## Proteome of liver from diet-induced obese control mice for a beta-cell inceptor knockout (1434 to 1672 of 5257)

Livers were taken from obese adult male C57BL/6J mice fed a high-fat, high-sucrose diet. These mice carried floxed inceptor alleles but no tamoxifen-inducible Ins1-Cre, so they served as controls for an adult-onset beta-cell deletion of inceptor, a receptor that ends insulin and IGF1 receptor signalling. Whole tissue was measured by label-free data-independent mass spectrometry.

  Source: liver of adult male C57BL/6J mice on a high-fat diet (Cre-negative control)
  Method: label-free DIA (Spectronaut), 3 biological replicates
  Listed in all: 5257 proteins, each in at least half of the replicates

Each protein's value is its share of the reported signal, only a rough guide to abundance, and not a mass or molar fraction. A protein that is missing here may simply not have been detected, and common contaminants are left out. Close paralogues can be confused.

| rank | gene name | protein name | abundance (ppm) |
| --- | --- | --- | --- |
| 1434 | Commd3 | COMM domain-containing protein 3 | 87 |
| 1435 | Dpys | Dihydropyrimidinase | 87 |
| 1436 | Eif4h | Eukaryotic translation initiation factor 4H | 87 |
| 1437 | Erp29 | Endoplasmic reticulum resident protein 29 | 87 |
| 1438 | Khsrp | Far upstream element-binding protein 2 | 87 |
| 1439 | Pmpca | Mitochondrial-processing peptidase subunit alpha | 87 |
| 1440 | Ddx21 | Nucleolar RNA helicase 2 | 87 |
| 1441 | Ppp2r5c | Serine/threonine-protein phosphatase 2A 56 kDa regulatory subunit gamma isoform | 87 |
| 1442 | Vps35 | Vacuolar protein sorting-associated protein 35 | 87 |
| 1443 | Farp2 | FERM, ARHGEF and pleckstrin domain-containing protein 2 | 87 |
| 1444 | Pdk4 | [Pyruvate dehydrogenase (acetyl-transferring)] kinase isozyme 4, mitochondrial | 87 |
| 1445 | Blmh | Bleomycin hydrolase | 86 |
| 1446 | Gpt2 | Alanine aminotransferase 2 | 86 |
| 1447 | Acad10 | Acyl-CoA dehydrogenase family member 10 | 86 |
| 1448 | Krt19 | Keratin, type I cytoskeletal 19 | 86 |
| 1449 | Psmc3 | 26S proteasome regulatory subunit 6A | 86 |
| 1450 | Prkra | Interferon-inducible double-stranded RNA-dependent protein kinase activator A | 86 |
| 1451 | Atp13a1 | Endoplasmic reticulum transmembrane helix translocase | 86 |
| 1452 | Pcbd2 | Isoform of Q9CZL5, 4a-hydroxytetrahydrobiopterin dehydratase | 86 |
| 1453 | Dhtkd1 | 2-oxoadipate dehydrogenase complex component E1 | 86 |
| 1454 | Acp2 | Lysosomal acid phosphatase | 85 |
| 1455 | Ndufb7 | NADH dehydrogenase [ubiquinone] 1 beta subcomplex subunit 7 | 85 |
| 1456 | Abi2 | Abl interactor 2 | 85 |
| 1457 | Psmc2 | 26S proteasome regulatory subunit 7 | 85 |
| 1458 | Nlrx1 | NLR family member X1 | 85 |
| 1459 | Abhd6 | Monoacylglycerol lipase ABHD6 | 85 |
| 1460 | Adi1 | Acireductone dioxygenase | 85 |
| 1461 | Plbd2 | Putative phospholipase B-like 2 | 85 |
| 1462 | Mospd2 | Motile sperm domain-containing protein 2 | 85 |
| 1463 | Echdc3 | Enoyl-CoA hydratase domain-containing protein 3, mitochondrial | 85 |
| 1464 | Tbcc | Isoform of Q8VCN9, Tubulin-folding cofactor C | 85 |
| 1465 | Napg | Gamma-soluble NSF attachment protein | 85 |
| 1466 | Vwa5a | von Willebrand factor A domain-containing protein 5A | 85 |
| 1467 | Mtx2 | Metaxin-2 | 85 |
| 1468 | Cmpk2 | UMP-CMP kinase 2, mitochondrial | 85 |
| 1469 | Trip4 | Activating signal cointegrator 1 | 85 |
| 1470 | Nop56 | Nucleolar protein 56 | 85 |
| 1471 | Rbbp4 | Histone-binding protein RBBP4 | 84 |
| 1472 | Abhd12 | Lysophosphatidylserine lipase ABHD12 | 84 |
| 1473 | Slc30a1 | Proton-coupled zinc antiporter SLC30A1 | 84 |
| 1474 | Dgat2 | Diacylglycerol O-acyltransferase 2 | 84 |
| 1475 | Dnajc22 | DnaJ homolog subfamily C member 22 | 84 |
| 1476 | Gpd1l | Glycerol-3-phosphate dehydrogenase 1-like protein | 84 |
| 1477 | Crmp1 | Isoform of P97427, Amidohydro-rel domain-containing protein | 84 |
| 1478 | Mtx1 | Metaxin-1 | 84 |
| 1479 | Olfm1 | Noelin | 84 |
| 1480 | Snx1 | Isoform of Q9WV80, Sorting nexin-1 | 84 |
| 1481 | Chil3 | Chitinase-like protein 3 | 84 |
| 1482 | Pbld2 | Phenazine biosynthesis-like domain-containing protein 2 | 84 |
| 1483 | Prpsap1 | Phosphoribosyl pyrophosphate synthase-associated protein 1 | 84 |
| 1484 | Prxl2a | Peroxiredoxin-like 2A | 84 |
| 1485 | Apoa5 | Apolipoprotein A-V | 84 |
| 1486 | Egfr | Epidermal growth factor receptor | 84 |
| 1487 | Ermp1 | Endoplasmic reticulum metallopeptidase 1 | 84 |
| 1488 | Bloc1s4 | Biogenesis of lysosome-related organelles complex 1 subunit 4 | 84 |
| 1489 | Pdhb | Pyruvate dehydrogenase E1 component subunit beta, mitochondrial | 83 |
| 1490 | Pals2 | Protein PALS2 | 83 |
| 1491 | Oxsm | 3-oxoacyl-[acyl-carrier-protein] synthase, mitochondrial | 83 |
| 1492 | Dkc1 | H/ACA ribonucleoprotein complex subunit DKC1 | 83 |
| 1493 | Eif2a | Eukaryotic translation initiation factor 2A | 83 |
| 1494 | Fdps | Farnesyl pyrophosphate synthase | 83 |
| 1495 | Tmed4 | Transmembrane emp24 domain-containing protein 4 | 83 |
| 1496 | Apoc4 | Apolipoprotein C-IV | 83 |
| 1497 | Dhdh | Trans-1,2-dihydrobenzene-1,2-diol dehydrogenase | 83 |
| 1498 | Epb41l2 | Band 4.1-like protein 2 | 83 |
| 1499 | Faf2 | FAS-associated factor 2 | 83 |
| 1500 | Mrpl23 | Large ribosomal subunit protein uL23m | 83 |
| 1501 | Vars1 | Valine--tRNA ligase | 83 |
| 1502 | Sphk2 | Sphingosine kinase 2 | 83 |
| 1503 | Cope | Coatomer subunit epsilon | 83 |
| 1504 | Dcun1d1 | DCN1-like protein 1 | 83 |
| 1505 | Prdx4 | Peroxiredoxin-4 | 82 |
| 1506 | Srsf1 | Serine/arginine-rich splicing factor 1 | 82 |
| 1507 | Ears2 | Nondiscriminating glutamyl-tRNA synthetase EARS2, mitochondrial | 82 |
| 1508 | Atxn10 | Ataxin-10 | 82 |
| 1509 | Naga | Alpha-N-acetylgalactosaminidase | 82 |
| 1510 | Abcf2 | ATP-binding cassette sub-family F member 2 | 82 |
| 1511 | Gpr37 | Prosaposin receptor GPR37 | 82 |
| 1512 | Ppm1a | Protein phosphatase 1A | 82 |
| 1513 | Dhcr24 | Delta(24)-sterol reductase | 82 |
| 1514 | Soat2 | Sterol O-acyltransferase 2 | 82 |
| 1515 | Emc1 | ER membrane protein complex subunit 1 | 82 |
| 1516 | Coq6 | Ubiquinone biosynthesis monooxygenase COQ6, mitochondrial | 82 |
| 1517 | Ifi204 | Interferon-activable protein 204 | 82 |
| 1518 | Bcap31 | B-cell receptor-associated protein 31 | 82 |
| 1519 | Tapt1 | Transmembrane anterior posterior transformation protein 1 | 82 |
| 1520 | Mrps2 | Small ribosomal subunit protein uS2m | 81 |
| 1521 | Sqle | Squalene monooxygenase | 81 |
| 1522 | Faah | Fatty-acid amide hydrolase 1 | 81 |
| 1523 | Nudt9 | ADP-ribose pyrophosphatase, mitochondrial | 81 |
| 1524 | Apof | Apolipoprotein F | 81 |
| 1525 | Flnc | Filamin-C | 81 |
| 1526 | Psmd14 | 26S proteasome non-ATPase regulatory subunit 14 | 81 |
| 1527 | Mbl2 | Mannose-binding protein C | 81 |
| 1528 | Cops2 | COP9 signalosome complex subunit 2 | 80 |
| 1529 | Utrn | Utrophin | 80 |
| 1530 | Pigs | GPI-anchor transamidase component PIGS | 80 |
| 1531 | Atad3a | ATPase family AAA domain-containing protein 3A | 80 |
| 1532 | Tor1aip2 | Torsin-1A-interacting protein 2 | 80 |
| 1533 | Tln1 | Talin-1 | 80 |
| 1534 | Dap3 | Small ribosomal subunit protein mS29 | 80 |
| 1535 | Naglu | Alpha-N-acetylglucosaminidase | 80 |
| 1536 | Slc25a21 | Mitochondrial 2-oxodicarboxylate carrier | 79 |
| 1537 | Nono | Non-POU domain-containing octamer-binding protein | 79 |
| 1538 | Mrps27 | Small ribosomal subunit protein mS27 | 79 |
| 1539 | Psph | Phosphoserine phosphatase | 79 |
| 1540 | Eif4a1 | Eukaryotic initiation factor 4A-I | 79 |
| 1541 | Apex1 | DNA repair nuclease/redox regulator APEX1 | 79 |
| 1542 | Cyp8b1 | 7-alpha-hydroxycholest-4-en-3-one 12-alpha-hydroxylase | 79 |
| 1543 | Cyp7b1 | Cytochrome P450 7B1 | 79 |
| 1544 | Cyp2c70 | Cytochrome P450 2C70 | 78 |
| 1545 | Pm20d1 | N-fatty-acyl-amino acid synthase/hydrolase PM20D1 | 78 |
| 1546 | Ppp3ca | Protein phosphatase 3 catalytic subunit alpha | 78 |
| 1547 | Pdk1 | [Pyruvate dehydrogenase (acetyl-transferring)] kinase isozyme 1, mitochondrial | 78 |
| 1548 | Eny2 | Transcription and mRNA export factor ENY2 | 78 |
| 1549 | Rnf14 | E3 ubiquitin-protein ligase RNF14 | 78 |
| 1550 | Ilkap | Integrin-linked kinase-associated serine/threonine phosphatase 2C | 78 |
| 1551 | Fahd2a | Oxaloacetate tautomerase Fahd2a, mitochondrial | 78 |
| 1552 | Rnh1 | Ribonuclease inhibitor | 78 |
| 1553 | Ipo7 | Importin-7 | 78 |
| 1554 | Adpgk | ADP-dependent glucokinase | 78 |
| 1555 | Yipf5 | Protein YIPF5 | 78 |
| 1556 | Gfm1 | Elongation factor G, mitochondrial | 78 |
| 1557 | Commd9 | COMM domain-containing protein 9 | 78 |
| 1558 | Man2c1 | Alpha-mannosidase 2C1 | 78 |
| 1559 | Mrpl24 | Large ribosomal subunit protein uL24m | 78 |
| 1560 | Ddx6 | Probable ATP-dependent RNA helicase DDX6 | 78 |
| 1561 | Ciao1 | Probable cytosolic iron-sulfur protein assembly protein CIAO1 | 78 |
| 1562 | Nampt | Nicotinamide phosphoribosyltransferase | 78 |
| 1563 | Btf3l4 | Transcription factor BTF3 homolog 4 | 78 |
| 1564 | Uso1 | General vesicular transport factor p115 | 78 |
| 1565 | Ece1 | Endothelin-converting enzyme 1 | 77 |
| 1566 | Cp | Isoform of Q61147, Ceruloplasmin | 77 |
| 1567 | Dnajb11 | DnaJ homolog subfamily B member 11 | 77 |
| 1568 | Strn | Striatin | 77 |
| 1569 | Mocs1 | Molybdenum cofactor biosynthesis protein 1 | 77 |
| 1570 | Timm44 | Mitochondrial import inner membrane translocase subunit TIM44 | 77 |
| 1571 | Szt2 | KICSTOR complex protein SZT2 | 77 |
| 1572 | Psmb7 | Proteasome subunit beta type-7 | 77 |
| 1573 | Fxn | Frataxin, mitochondrial | 77 |
| 1574 | Dtd2 | D-aminoacyl-tRNA deacylase 2 | 77 |
| 1575 | F2 | Prothrombin | 77 |
| 1576 | Hypk | Huntingtin-interacting protein K | 77 |
| 1577 | Hdlbp | Vigilin | 77 |
| 1578 | Usp33 | Ubiquitin carboxyl-terminal hydrolase 33 | 76 |
| 1579 | Pex11g | Peroxisomal membrane protein 11C | 76 |
| 1580 | Osbp | Oxysterol-binding protein 1 | 76 |
| 1581 | Agmat | Guanidino acid hydrolase, mitochondrial | 76 |
| 1582 | Hdhd5 | Haloacid dehalogenase-like hydrolase domain-containing 5 | 76 |
| 1583 | Septin9 | Septin-9 | 76 |
| 1584 | MGI:1925941 | UPF0598 protein C8orf82 homolog | 76 |
| 1585 | Sh3bgrl | Adapter Sh3bgrl | 76 |
| 1586 | Gmppa | Mannose-1-phosphate guanylyltransferase regulatory subunit alpha | 76 |
| 1587 | Rpl17 | Large ribosomal subunit protein uL22 | 76 |
| 1588 | Stat5b | Signal transducer and activator of transcription 5B | 76 |
| 1589 | Plbd1 | Phospholipase B-like 1 | 75 |
| 1590 | Copg2 | Coatomer subunit gamma-2 | 75 |
| 1591 | Pwp1 | Periodic tryptophan protein 1 homolog | 75 |
| 1592 | Sdf2l1 | Stromal cell-derived factor 2-like protein 1 | 75 |
| 1593 | St3gal1 | CMP-N-acetylneuraminate-beta-galactosamide-alpha-2,3-sialyltransferase 1 | 75 |
| 1594 | Rpl37 | Large ribosomal subunit protein eL37 | 75 |
| 1595 | Ptpn6 | Tyrosine-protein phosphatase non-receptor type 6 | 75 |
| 1596 | Rhot1 | Mitochondrial Rho GTPase 1 | 75 |
| 1597 | Acad12 | Acyl-Coenzyme A dehydrogenase family, member 12 | 75 |
| 1598 | Rtn3 | Reticulon-3 | 75 |
| 1599 | Enpp4 | Bis(5'-adenosyl)-triphosphatase enpp4 | 75 |
| 1600 | Bche | Cholinesterase | 75 |
| 1601 | Rps10 | Small ribosomal subunit protein eS10 | 75 |
| 1602 | Mogs | Mannosyl-oligosaccharide glucosidase | 75 |
| 1603 | Atp6v1f | V-type proton ATPase subunit F | 75 |
| 1604 | Mrpl46 | Large ribosomal subunit protein mL46 | 75 |
| 1605 | Gcn1 | Stalled ribosome sensor GCN1 | 75 |
| 1606 | Lrpprc | Leucine-rich PPR motif-containing protein, mitochondrial | 75 |
| 1607 | Acad9 | Complex I assembly factor ACAD9, mitochondrial | 75 |
| 1608 | Ndufa2 | NADH dehydrogenase [ubiquinone] 1 alpha subcomplex subunit 2 | 75 |
| 1609 | Ppp1r7 | Protein phosphatase 1 regulatory subunit 7 | 75 |
| 1610 | Smad1 | Mothers against decapentaplegic homolog 1 | 75 |
| 1611 | Clu | Clusterin | 75 |
| 1612 | Gopc | Golgi-associated PDZ and coiled-coil motif-containing protein | 75 |
| 1613 | Tagln2 | Transgelin-2 | 74 |
| 1614 | Irgm1 | Immunity-related GTPase family M protein 1 | 74 |
| 1615 | Mtg1 | Mitochondrial ribosome-associated GTPase 1 | 74 |
| 1616 | Nploc4 | Nuclear protein localization protein 4 homolog | 74 |
| 1617 | Smap2 | Stromal membrane-associated protein 2 | 74 |
| 1618 | Timm8a1 | Mitochondrial import inner membrane translocase subunit Tim8 A | 74 |
| 1619 | Crip2 | Cysteine-rich protein 2 | 74 |
| 1620 | Itgav | Integrin alpha-V | 74 |
| 1621 | Pex26 | Peroxisome assembly protein 26 | 74 |
| 1622 | Srrm2 | Serine/arginine repetitive matrix protein 2 | 74 |
| 1623 | Lpcat3 | Lysophospholipid acyltransferase 5 | 74 |
| 1624 | Ubxn1 | UBX domain-containing protein 1 | 74 |
| 1625 | Mrpl27 | Large ribosomal subunit protein bL27m | 74 |
| 1626 | Ppp5c | Serine/threonine-protein phosphatase 5 | 73 |
| 1627 | Adh4 | All-trans-retinol dehydrogenase [NAD(+)] ADH4 | 73 |
| 1628 | Ube3c | Ubiquitin-protein ligase E3C | 73 |
| 1629 | Ap1m1 | AP-1 complex subunit mu-1 | 73 |
| 1630 | Dglucy | D-glutamate cyclase, mitochondrial | 73 |
| 1631 | Fkbp3 | Peptidyl-prolyl cis-trans isomerase FKBP3 | 73 |
| 1632 | Retsat | All-trans-retinol 13,14-reductase | 73 |
| 1633 | Hnrnpll | Heterogeneous nuclear ribonucleoprotein L-like | 73 |
| 1634 | Trappc4 | Trafficking protein particle complex subunit 4 | 73 |
| 1635 | Sntb2 | Beta-2-syntrophin | 73 |
| 1636 | Hdhd2 | Haloacid dehalogenase-like hydrolase domain-containing protein 2 | 73 |
| 1637 | Nutf2 | Nuclear transport factor 2 | 73 |
| 1638 | Pxn | Paxillin | 73 |
| 1639 | Wdr48 | WD repeat-containing protein 48 | 73 |
| 1640 | Fndc3a | Fibronectin type-III domain-containing protein 3A | 73 |
| 1641 | Uqcc6 | Ubiquinol-cytochrome c reductase complex assembly factor 6 | 73 |
| 1642 | Ap1g1 | AP-1 complex subunit gamma-1 | 73 |
| 1643 | Alas1 | 5-aminolevulinate synthase, non-specific, mitochondrial | 73 |
| 1644 | Ugt1a5 | UDP-glucuronosyltransferase | 73 |
| 1645 | Kdelr2 | ER lumen protein-retaining receptor 2 | 73 |
| 1646 | Cul3 | Cullin-3 | 72 |
| 1647 | Anxa6 | Isoform of P14824, Annexin | 72 |
| 1648 | Aspg | 60 kDa lysophospholipase | 72 |
| 1649 | Dpp7 | Dipeptidyl peptidase 2 | 72 |
| 1650 | Msrb2 | Methionine-R-sulfoxide reductase B2, mitochondrial | 72 |
| 1651 | Mtfp1 | Mitochondrial fission process protein 1 | 72 |
| 1652 | Mocos | Molybdenum cofactor sulfurase | 72 |
| 1653 | Psme4 | Proteasome activator complex subunit 4 | 72 |
| 1654 | Atp5pf | ATP synthase peripheral stalk subunit F6, mitochondrial | 72 |
| 1655 | Gstm5 | Glutathione S-transferase Mu 5 | 72 |
| 1656 | Ociad1 | OCIA domain-containing protein 1 | 72 |
| 1657 | Eif3k | Eukaryotic translation initiation factor 3 subunit K | 72 |
| 1658 | Scpep1 | Retinoid-inducible serine carboxypeptidase | 72 |
| 1659 | Hsd3b5 | NADPH-dependent 3-keto-steroid reductase Hsd3b5 | 72 |
| 1660 | Thnsl2 | Threonine synthase-like 2 | 72 |
| 1661 | Aarsd1 | Alanyl-tRNA editing protein Aarsd1 | 72 |
| 1662 | Lrrc47 | Leucine-rich repeat-containing protein 47 | 72 |
| 1663 | Aadac | Arylacetamide deacetylase | 72 |
| 1664 | Nln | Neurolysin, mitochondrial | 72 |
| 1665 | Mgat1 | Alpha-1,3-mannosyl-glycoprotein 2-beta-N-acetylglucosaminyltransferase | 72 |
| 1666 | Gldc | Glycine dehydrogenase (decarboxylating), mitochondrial | 71 |
| 1667 | Arhgef1 | Rho guanine nucleotide exchange factor 1 | 71 |
| 1668 | Rtn4 | Reticulon-4 | 71 |
| 1669 | Thrap3 | Thyroid hormone receptor-associated protein 3 | 71 |
| 1670 | Mcat | Malonyl-CoA-acyl carrier protein transacylase, mitochondrial | 71 |
| 1671 | Agpat3 | 1-acyl-sn-glycerol-3-phosphate acyltransferase gamma | 71 |
| 1672 | Preb | Guanine nucleotide-exchange factor SEC12 | 71 |